== SLC1A4 Solute carrier family 1 member 4 in Chlorocebus sabaeus ==

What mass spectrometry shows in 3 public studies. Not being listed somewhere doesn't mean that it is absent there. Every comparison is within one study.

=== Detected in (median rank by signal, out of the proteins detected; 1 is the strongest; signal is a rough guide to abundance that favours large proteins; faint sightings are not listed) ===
* COS-7 cells	rank 1700 of 7900 (1 study)
* Vero E6 cells (Chlorocebus sabaeus with Severe acute respiratory syndrome coronavirus 2)	rank 1400 of 3400 (2 studies, 450 to 2300)
* Vero E6 cells	rank 2900 of 6100 (1 study)